# Uncharacterized protein (LNPEP) in Gallus gallus [F1NNE7]

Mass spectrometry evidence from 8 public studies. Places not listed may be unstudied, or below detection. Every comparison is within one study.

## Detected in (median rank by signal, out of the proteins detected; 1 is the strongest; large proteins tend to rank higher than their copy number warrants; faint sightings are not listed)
- bursa of Fabricius (Gallus gallus with Reticuloendotheliosis virus); no. 630 of 5600 (1 study)
- DT40 cells; no. 1500 of 6100 (1 study)
- embryonic fibroblasts; no. 1300 of 2300 (1 study)
- midbrain; no. 2800 of 5800 (1 study)
- chondrogenic micromass culture; no. 3200 of 5900 (1 study)
- liver; no. 3000 of 5300 (1 study)

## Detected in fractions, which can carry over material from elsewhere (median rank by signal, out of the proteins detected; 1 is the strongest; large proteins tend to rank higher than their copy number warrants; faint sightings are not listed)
- pectoralis major muscle, sarcoplasmic reticulum; no. 340 of 1700 (1 study)

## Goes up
- day 15 vs day 1 of chondrogenic culture, in chondrogenic micromass cultures from chicken embryonic limb bud chondroprogenitor cells: 3.3x (n=3)
- day 6 vs day 1 of chondrogenic culture, in chondrogenic micromass cultures from chicken embryonic limb bud chondroprogenitor cells: 1.9x (n=3)

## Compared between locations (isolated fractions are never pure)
- migrasomes (collagen) vs cell body, in Gallus gallus embryo cells: 3.5x higher (n=3)